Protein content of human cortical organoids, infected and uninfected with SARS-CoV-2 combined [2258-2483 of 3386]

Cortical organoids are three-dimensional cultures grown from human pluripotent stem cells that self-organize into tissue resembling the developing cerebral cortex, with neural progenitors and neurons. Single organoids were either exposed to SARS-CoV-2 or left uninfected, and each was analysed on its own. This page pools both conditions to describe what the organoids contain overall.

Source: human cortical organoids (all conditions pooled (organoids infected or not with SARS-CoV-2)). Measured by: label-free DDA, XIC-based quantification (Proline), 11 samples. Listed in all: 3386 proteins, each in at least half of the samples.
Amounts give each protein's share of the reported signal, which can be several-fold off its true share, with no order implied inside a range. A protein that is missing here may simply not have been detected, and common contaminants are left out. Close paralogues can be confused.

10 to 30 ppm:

| gene | protein id | description |
| --- | --- | --- |
| ABI2 | Q9NYB9 | Abl interactor 2 |
| ACOT8 | O14734 | Acyl-coenzyme A thioesterase 8 |
| AGPAT5 | Q9NUQ2 | 1-acyl-sn-glycerol-3-phosphate acyltransferase epsilon |
| AKAP8L | Q9ULX6 | A-kinase anchor protein 8-like |
| AKT3 | Q9Y243 | RAC-gamma serine/threonine-protein kinase |
| ALG2 | Q9H553 | Alpha-1,3/1,6-mannosyltransferase ALG2 |
| ANXA3 | P12429 | Annexin A3 |
| AP2S1 | P53680 | AP-2 complex subunit sigma |
| ARFGAP1 | Q8N6T3 | ADP-ribosylation factor GTPase-activating protein 1 |
| ARFGAP2 | Q8N6H7 | ADP-ribosylation factor GTPase-activating protein 2 |
| ARFIP1 | P53367 | Arfaptin-1 |
| ARIH1 | Q9Y4X5 | E3 ubiquitin-protein ligase ARIH1 |
| ARL2 | P36404 | ADP-ribosylation factor-like protein 2 |
| ARMC1 | Q9NVT9 | Armadillo repeat-containing protein 1 |
| ARMH3 | Q5T2E6 | Armadillo-like helical domain-containing protein 3 |
| ARRB2 | P32121 | Beta-arrestin-2 |
| ARSB | P15848 | Arylsulfatase B |
| ATCAY | Q86WG3 | Caytaxin |
| BCAS2 | O75934 | Pre-mRNA-splicing factor SPF27 |
| BPNT2 | Q9NX62 | Golgi-resident adenosine 3',5'-bisphosphate 3'-phosphatase |
| BTF3 | P20290 | Transcription factor BTF3 |
| CACNA2D1 | P54289 | Voltage-dependent calcium channel subunit alpha-2/delta-1 |
| CASP6 | P55212 | Caspase-6 |
| CCDC124 | Q96CT7 | Coiled-coil domain-containing protein 124 |
| CCS | O14618 | Copper chaperone for superoxide dismutase |
| CD99 | P14209 | CD99 antigen |
| CDC23 | Q9UJX2 | Cell division cycle protein 23 homolog |
| CDK16 | Q00536 | Cyclin-dependent kinase 16 |
| CHAMP1 | Q96JM3 | Chromosome alignment-maintaining phosphoprotein 1 |
| CHMP4B | Q9H444 | Charged multivesicular body protein 4b |
| CIAO1 | O76071 | Probable cytosolic iron-sulfur protein assembly protein CIAO1 |
| CISD1 | Q9NZ45 | CDGSH iron-sulfur domain-containing protein 1 |
| CLCC1 | Q96S66 | Chloride channel CLIC-like protein 1 |
| CLCN4 | P51793 | H(+)/Cl(-) exchange transporter 4 |
| CLPP | Q16740 | ATP-dependent Clp protease proteolytic subunit, mitochondrial |
| CLPTM1L | Q96KA5 | Lipid scramblase CLPTM1L |
| CMTR1 | Q8N1G2 | Cap-specific mRNA (nucleoside-2'-O-)-methyltransferase 1 |
| CNOT11 | Q9UKZ1 | CCR4-NOT transcription complex subunit 11 |
| CNOT9 | Q92600 | CCR4-NOT transcription complex subunit 9 |
| COG5 | Q9UP83 | Conserved oligomeric Golgi complex subunit 5 |
| COG7 | P83436 | Conserved oligomeric Golgi complex subunit 7 |
| COL18A1 | P39060 | Collagen alpha-1(XVIII) chain |
| COL6A1 | P12109 | Collagen alpha-1(VI) chain |
| COX5A | P20674 | Cytochrome c oxidase subunit 5A, mitochondrial |
| CSTF1 | Q05048 | Cleavage stimulation factor subunit 1 |
| CTH | P32929 | Cystathionine gamma-lyase |
| CTSA | P10619 | Lysosomal protective protein |
| DAB2IP | Q5VWQ8 | Disabled homolog 2-interacting protein |
| DCHS1 | Q96JQ0 | Protocadherin-16 |
| DDX19A | Q9NUU7 | ATP-dependent RNA helicase DDX19A |
| DDX41 | Q9UJV9 | Probable ATP-dependent RNA helicase DDX41 |
| DFFA | O00273 | DNA fragmentation factor subunit alpha |
| DNAJA3 | Q96EY1 | DnaJ homolog subfamily A member 3, mitochondrial |
| DPAGT1 | Q9H3H5 | UDP-N-acetylglucosamine--dolichyl-phosphate N-acetylglucosaminephosphotransferase |
| DYNLRB1 | Q9NP97 | Dynein light chain roadblock-type 1 |
| EFNB3 | Q15768 | Ephrin-B3 |
| EIF2B5 | Q13144 | Translation initiation factor eIF2B subunit epsilon |
| EMC2 | Q15006 | ER membrane protein complex subunit 2 |
| EPHB2 | P29323 | Ephrin type-B receptor 2 |
| ERGIC3 | Q9Y282 | Endoplasmic reticulum-Golgi intermediate compartment protein 3 |
| ERLEC1 | Q96DZ1 | Endoplasmic reticulum lectin 1 |
| EVL | Q9UI08 | Ena/VASP-like protein |
| EXOC1 | Q9NV70 | Exocyst complex component 1 |
| EXOSC5 | Q9NQT4 | Exosome complex component RRP46 |
| FAM50A | Q14320 | Protein FAM50A |
| FAM98A | Q8NCA5 | Protein FAM98A |
| FLII | Q13045 | Protein flightless-1 homolog |
| FUCA1 | P04066 | Tissue alpha-L-fucosidase |
| FYTTD1 | Q96QD9 | UAP56-interacting factor |
| GBF1 | Q92538 | Golgi-specific brefeldin A-resistance guanine nucleotide exchange factor 1 |
| GEMIN5 | Q8TEQ6 | Gem-associated protein 5 |
| GLG1 | Q92896 | Golgi apparatus protein 1 |
| GNB4 | Q9HAV0 | Guanine nucleotide-binding protein subunit beta-4 |
| GOLPH3 | Q9H4A6 | Golgi phosphoprotein 3 |
| GPAA1 | O43292 | GPI-anchor transamidase component GPAA1 |
| GPC6 | Q9Y625 | Glypican-6 |
| GSDME | O60443 | Gasdermin-E |
| GSTK1 | Q9Y2Q3 | Glutathione S-transferase kappa 1 |
| GTF2F1 | P35269 | General transcription factor IIF subunit 1 |
| GUSB | P08236 | Beta-glucuronidase |
| HDDC2 | Q7Z4H3 | 5'-deoxynucleotidase HDDC2 |
| HS2ST1 | Q7LGA3 | Heparan sulfate 2-O-sulfotransferase 1 |
| HTRA2 | O43464 | Serine protease HTRA2, mitochondrial |
| IDE | P14735 | Insulin-degrading enzyme |
| IFT74 | Q96LB3 | Intraflagellar transport protein 74 homolog |
| IGFBP7 | Q16270 | Insulin-like growth factor-binding protein 7 |
| IGLON5 | A6NGN9 | IgLON family member 5 |
| ITGB1 | P05556 | Integrin beta-1 |
| KIDINS220 | Q9ULH0 | Kinase D-interacting substrate of 220 kDa |
| KIF22 | Q14807 | Kinesin-like protein KIF22 |
| KIF23 | Q02241 | Kinesin-like protein KIF23 |
| KRAS | P01116 | GTPase KRas |
| LAMTOR1 | Q6IAA8 | Ragulator complex protein LAMTOR1 |
| LHPP | Q9H008 | Phospholysine phosphohistidine inorganic pyrophosphate phosphatase |
| LNPK | Q9C0E8 | Endoplasmic reticulum junction formation protein lunapark |
| LSM14A | Q8ND56 | Protein LSM14 homolog A |
| LSM3 | P62310 | U6 snRNA-associated Sm-like protein LSm3 |
| LSM4 | Q9Y4Z0 | U6 snRNA-associated Sm-like protein LSm4 |
| MAVS | Q7Z434 | Mitochondrial antiviral-signaling protein |
| MCMBP | Q9BTE3 | Mini-chromosome maintenance complex-binding protein |
| MGST1 | P10620 | Microsomal glutathione S-transferase 1 |
| MON2 | Q7Z3U7 | Protein MON2 homolog |
| MORF4L1 | Q9UBU8 | Mortality factor 4-like protein 1 |
| MPC2 | O95563 | Mitochondrial pyruvate carrier 2 |
| MRPL39 | Q9NYK5 | Large ribosomal subunit protein mL39 |
| MRPL46 | Q9H2W6 | Large ribosomal subunit protein mL46 |
| MT-ND5 | P03915 | NADH-ubiquinone oxidoreductase chain 5 |
| NCALD | P61601 | Neurocalcin-delta |
| NDUFA12 | Q9UI09 | NADH dehydrogenase [ubiquinone] 1 alpha subcomplex subunit 12 |
| NDUFB5 | O43674 | NADH dehydrogenase [ubiquinone] 1 beta subcomplex subunit 5, mitochondrial |
| NDUFS7 | O75251 | NADH dehydrogenase [ubiquinone] iron-sulfur protein 7, mitochondrial |
| NECAB2 | Q7Z6G3 | N-terminal EF-hand calcium-binding protein 2 |
| NECTIN2 | Q92692 | Nectin-2 |
| NELFA | Q9H3P2 | Negative elongation factor A |
| NF2 | P35240 | Merlin |
| NFIA | Q12857 | Nuclear factor 1 A-type |
| NFIB | O00712 | Nuclear factor 1 B-type |
| NFYC | Q13952 | Nuclear transcription factor Y subunit gamma |
| NME7 | Q9Y5B8 | Nucleoside diphosphate kinase homolog 7 |
| NMT2 | O60551 | Glycylpeptide N-tetradecanoyltransferase 2 |
| NOMO1 | Q15155 | BOS complex subunit NOMO1 |
| NOP2 | P46087 | 28S rRNA (cytosine(4447)-C(5))-methyltransferase |
| NUDT11 | Q96G61 | Diphosphoinositol polyphosphate phosphohydrolase 3-beta |
| NUP35 | Q8NFH5 | Nucleoporin NUP35 |
| NUP50 | Q9UKX7 | Nuclear pore complex protein Nup50 |
| OPTN | Q96CV9 | Optineurin |
| OSCP1 | Q8WVF1 | Protein OSCP1 |
| P3H1 | Q32P28 | Prolyl 3-hydroxylase 1 |
| PALS1 | Q8N3R9 | Protein PALS1 |
| PALS2 | Q9NZW5 | Protein PALS2 |
| PATL1 | Q86TB9 | Protein PAT1 homolog 1 |
| PC | P11498 | Pyruvate carboxylase, mitochondrial |
| PDE6D | O43924 | Retinal rod rhodopsin-sensitive cGMP 3',5'-cyclic phosphodiesterase subunit delta |
| PDK3 | Q15120 | [Pyruvate dehydrogenase (acetyl-transferring)] kinase isozyme 3, mitochondrial |
| PDP1 | Q9P0J1 | [Pyruvate dehydrogenase [acetyl-transferring]]-phosphatase 1, mitochondrial |
| PEX14 | O75381 | Peroxisomal membrane protein PEX14 |
| PFDN5 | Q99471 | Prefoldin subunit 5 |
| PHF5A | Q7RTV0 | PHD finger-like domain-containing protein 5A |
| PHF6 | Q8IWS0 | PHD finger protein 6 |
| PI4K2A | Q9BTU6 | Phosphatidylinositol 4-kinase type 2-alpha |
| PIP5K1C | O60331 | Phosphatidylinositol 4-phosphate 5-kinase type-1 gamma |
| POGLUT3 | Q7Z4H8 | Protein O-glucosyltransferase 3 |
| POLD1 | P28340 | DNA polymerase delta catalytic subunit |
| POU3F3 | P20264 | POU domain, class 3, transcription factor 3 |
| PRKAB1 | Q9Y478 | 5'-AMP-activated protein kinase subunit beta-1 |
| PRKCI | P41743 | Protein kinase C iota type |
| PRP4K | Q13523 | Serine/threonine-protein kinase PRP4 homolog |
| PRPF38A | Q8NAV1 | Pre-mRNA-splicing factor 38A |
| PRRT2 | Q7Z6L0 | Proline-rich transmembrane protein 2 |
| PSEN1 | P49768 | Presenilin-1 |
| PSMD9 | O00233 | 26S proteasome non-ATPase regulatory subunit 9 |
| PSMG1 | O95456 | Proteasome assembly chaperone 1 |
| PTPN9 | P43378 | Tyrosine-protein phosphatase non-receptor type 9 |
| PUM3 | Q15397 | Pumilio homolog 3 |
| PYGM | P11217 | Glycogen phosphorylase, muscle form |
| QKI | Q96PU8 | KH domain-containing RNA-binding protein QKI |
| RAB11B | Q15907 | Ras-related protein Rab-11B |
| RAB3B | P20337 | Ras-related protein Rab-3B |
| RAB3GAP1 | Q15042 | Rab3 GTPase-activating protein catalytic subunit |
| RAB9B | Q9NP90 | Ras-related protein Rab-9B |
| RAC3 | P60763 | Ras-related C3 botulinum toxin substrate 3 |
| RAD23A | P54725 | UV excision repair protein RAD23 homolog A |
| RBFOX2 | O43251 | RNA binding protein fox-1 homolog 2 |
| RBM42 | Q9BTD8 | RNA-binding protein 42 |
| RBM47 | A0AV96 | RNA-binding protein 47 |
| RBX1 | P62877 | E3 ubiquitin-protein ligase RBX1 |
| RCOR2 | Q8IZ40 | REST corepressor 2 |
| REM2 | Q8IYK8 | GTP-binding protein REM 2 |
| RETREG3 | Q86VR2 | Reticulophagy regulator 3 |
| RFC3 | P40938 | Replication factor C subunit 3 |
| RNF214 | Q8ND24 | RING finger protein 214 |
| RP2 | O75695 | Protein XRP2 |
| RPS6KA1 | Q15418 | Ribosomal protein S6 kinase alpha-1 |
| SARS2 | Q9NP81 | Serine--tRNA ligase, mitochondrial |
| SART1 | O43290 | U4/U6.U5 tri-snRNP-associated protein 1 |
| SBF1 | O95248 | Myotubularin-related protein 5 |
| SCD | O00767 | Stearoyl-CoA desaturase |
| SDF4 | Q9BRK5 | 45 kDa calcium-binding protein |
| SDR39U1 | Q9NRG7 | Epimerase family protein SDR39U1 |
| SEC61B | P60468 | Protein transport protein Sec61 subunit beta |
| SEPTIN8 | Q92599 | Septin-8 |
| SETMAR | Q53H47 | Histone-lysine N-methyltransferase SETMAR |
| SFRP2 | Q96HF1 | Secreted frizzled-related protein 2 |
| SH3PXD2B | A1X283 | SH3 and PX domain-containing protein 2B |
| SIN3A | Q96ST3 | Paired amphipathic helix protein Sin3a |
| SLC2A3 | P11169 | Solute carrier family 2, facilitated glucose transporter member 3 |
| SLC41A3 | Q96GZ6 | Solute carrier family 41 member 3 |
| SMYD5 | Q6GMV2 | Protein-lysine N-trimethyltransferase SMYD5 |
| SNAP91 | O60641 | Clathrin coat assembly protein AP180 |
| SNW1 | Q13573 | SNW domain-containing protein 1 |
| SPAST | Q9UBP0 | Spastin |
| SPNS1 | Q9H2V7 | Protein spinster homolog 1 |
| SPTLC1 | O15269 | Serine palmitoyltransferase 1 |
| SRRM1 | Q8IYB3 | Serine/arginine repetitive matrix protein 1 |
| STAT5B | P51692 | Signal transducer and activator of transcription 5B |
| STAU2 | Q9NUL3 | Double-stranded RNA-binding protein Staufen homolog 2 |
| SYP | P08247 | Synaptophysin |
| TARS2 | Q9BW92 | Threonine--tRNA ligase, mitochondrial |
| TBC1D5 | Q92609 | TBC1 domain family member 5 |
| TBRG4 | Q969Z0 | FAST kinase domain-containing protein 4 |
| TCF25 | Q9BQ70 | Ribosome quality control complex subunit TCF25 |
| THY1 | P04216 | Thy-1 membrane glycoprotein |
| TMEM65 | Q6PI78 | Transmembrane protein 65 |
| TMLHE | Q9NVH6 | Trimethyllysine dioxygenase, mitochondrial |
| TMOD2 | Q9NZR1 | Tropomodulin-2 |
| TMX2 | Q9Y320 | Thioredoxin-related transmembrane protein 2 |
| TPPP3 | Q9BW30 | Tubulin polymerization-promoting protein family member 3 |
| TRAPPC3 | O43617 | Trafficking protein particle complex subunit 3 |
| TRIM25 | Q14258 | E3 ubiquitin/ISG15 ligase TRIM25 |
| TRIM46 | Q7Z4K8 | Tripartite motif-containing protein 46 |
| TRIO | O75962 | Triple functional domain protein |
| TSR1 | Q2NL82 | Pre-rRNA-processing protein TSR1 homolog |
| TUBA1C | Q9BQE3 | Tubulin alpha-1C chain |
| UBE4A | Q14139 | Ubiquitin conjugation factor E4 A |
| UFC1 | Q9Y3C8 | Ubiquitin-fold modifier-conjugating enzyme 1 |
| UFSP2 | Q9NUQ7 | Ufm1-specific protease 2 |
| UNC45B | Q8IWX7 | Protein unc-45 homolog B |
| USP22 | Q9UPT9 | Ubiquitin carboxyl-terminal hydrolase 22 |
| VAV2 | P52735 | Guanine nucleotide exchange factor VAV2 |
| VPS28 | Q9UK41 | Vacuolar protein sorting-associated protein 28 homolog |
| VPS50 | Q96JG6 | Syndetin |
| WASF3 | Q9UPY6 | Actin-binding protein WASF3 |
| WBP11 | Q9Y2W2 | WW domain-binding protein 11 |
| WDR44 | Q5JSH3 | WD repeat-containing protein 44 |
| WDR54 | Q9H977 | WD repeat-containing protein 54 |
| XRCC1 | P18887 | DNA repair protein XRCC1 |